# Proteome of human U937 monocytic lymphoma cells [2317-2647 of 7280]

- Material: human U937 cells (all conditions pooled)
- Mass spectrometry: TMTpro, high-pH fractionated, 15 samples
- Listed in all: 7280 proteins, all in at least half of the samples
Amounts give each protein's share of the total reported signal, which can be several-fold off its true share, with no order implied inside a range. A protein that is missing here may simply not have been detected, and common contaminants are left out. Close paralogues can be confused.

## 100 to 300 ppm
- AAMDC
- AARSD1
- ABR
- ABRAXAS2
- ABT1
- ACSF2
- ACSL5
- ACSS2
- ACTR10
- ACY1
- ACYP1
- ADI1
- AFDN
- AGFG1
- AGO2
- AHR
- ANAPC7
- ANKLE2
- ANKMY2
- AP4E1
- APLP2
- APOOL
- ARAF
- ARFGAP1
- ARFIP1
- ARGLU1
- ARHGAP18
- ARHGAP25
- ARHGAP35
- ARHGEF18
- ARID3A
- ARL3
- ARL6IP5
- ASPSCR1
- ATAD2B
- ATAD5
- ATP5F1D
- ATP5F1E
- AUP1
- BAX
- BCAT1
- BLVRA
- BMI1
- BRD8
- BRK1
- CAPN7
- CAPNS1
- CARM1
- CBFB
- CBX4
- CCDC12
- CD36
- CDC16
- CDK2
- CDYL
- CEBPA
- CENPC
- CEP131
- CHD1L
- CISD1
- CLCC1
- CLYBL
- CRK
- CTDSPL2
- CXorf38
- CYFIP2
- CYP51A1
- DCAF7
- DDAH2
- DDB2
- DDX39A
- DMAP1
- DMXL1
- DMXL2
- DNAAF10
- DNAJC17
- DNAJC21
- DPM1
- DPP9
- DRAP1
- DTD1
- DTX3L
- DYNC1LI2
- EHBP1
- EIF2B2
- EIF4ENIF1
- EIF5A
- ELOC
- ELP1
- ELP3
- EMC8
- ENSA
- EPN1
- ERCC2
- ETHE1
- EXOC7
- EXOSC9
- FAM120B
- FAM3C
- FAM91A1
- FASTKD5
- FHIP2A
- FKBP2
- FNDC3A
- FYB1
- GALK2
- GCLM
- GGA1
- GHITM
- GIT2
- GLA
- GNA13
- GNAI3
- GRN
- GSE1
- GXYLT1
- H1-0
- H2AC20
- H2AX
- H3-3A
- H3Y2
- H6PD
- HAUS1
- HAUS6
- HAUS7
- HCK
- HELZ
- HERC1
- HGS
- HLA-C
- HMBS
- HMGN4
- HNRNPH2
- HOMER3
- HSD17B11
- IDH3G
- INF2
- INTS10
- IRF2BP1
- IVD
- IWS1
- JAK3
- KMT2D
- KNOP1
- KNSTRN
- L2HGDH
- LAMP1
- LEO1
- LGALS9
- LPCAT1
- LRWD1
- LSM7
- MAP3K7
- MAP7D1
- MARK2
- MAVS
- MBD1
- MCCC1
- MECP2
- MED24
- MICAL1
- MIF
- MIOS
- MIPEP
- MORF4L2
- MRPL37
- MRPL39
- MRPL44
- MRPL45
- MSI2
- MTAP
- MTCH1
- MTF2
- MTMR6
- NAA35
- NADK2
- NAGK
- NAXE
- NCBP2
- NCBP3
- NCK1
- NDC1
- NELFA
- NELFCD
- NFKB1
- NFRKB
- NOC4L
- NOP9
- NSD3
- NSMCE4A
- NUP37
- NUTF2
- NVL
- OGFOD1
- ORC5
- PAAF1
- PAIP1
- PALS2
- PCF11
- PCLAF
- PCNT
- PELO
- PELP1
- PEPD
- PHC2
- PHF8
- PICALM
- PIGS
- PIGT
- PIN4
- PITPNA
- PKN2
- PLBD2
- PLD1
- PLGRKT
- PMM2
- PNO1
- POLDIP2
- PPAN
- PPCS
- PPM1F
- PPP2R1B
- PPP2R5E
- PPP4R2
- PRDM2
- PRPF18
- PRPF38B
- PRPS2
- PRRC1
- PSMB4
- PSMF1
- PSMG1
- RABGEF1
- RAD17
- RAD18
- RAF1
- RAP1B
- REPIN1
- RETSAT
- REXO2
- RINT1
- RPLP1
- RPS27
- RPS28
- RPS29
- RPTOR
- RPUSD2
- RTCA
- SASH3
- SCAMP3
- SEC24A
- SEC61B
- SELENOH
- SEPTIN6
- SEPTIN8
- SERPINH1
- SIRT1
- SLAIN2
- SLC16A1
- SLC16A3
- SLC1A4
- SLC4A7
- SMAD4
- SMARCA2
- SMARCB1
- SNRPG
- SPAST
- SPN
- SREK1
- STEEP1
- STING1
- SUMF2
- SUN2
- SURF6
- TATDN1
- TBC1D13
- TBC1D2B
- TBC1D9B
- TBL1XR1
- TCF20
- TDP1
- TERF2
- TERF2IP
- TEX264
- THADA
- THOC3
- TIMELESS
- TIMM13
- TIMM8B
- TIMM9
- TM9SF2
- TMA16
- TMCO1
- TMED9
- TMEM109
- TRIM56
- TSFM
- TSG101
- TSNAX
- TTF2
- TUBA1C
- TUBGCP3
- TUT4
- UAP1
- UBA5
- UBAP2
- UBE2J1
- UBR1
- URB2
- USP13
- VARS2
- VPS18
- VPS26A
- VPS26B
- VPS33B
- VPS4A
- VPS53
- WASHC4
- WBP2
- WDR62
- WDR7
- WDR77
- XPO6
- YTHDC1
- ZC3H7A
- ZCCHC3
- ZMAT2
- ZNF148
- ZNF24
- ZNF451
- ZNF598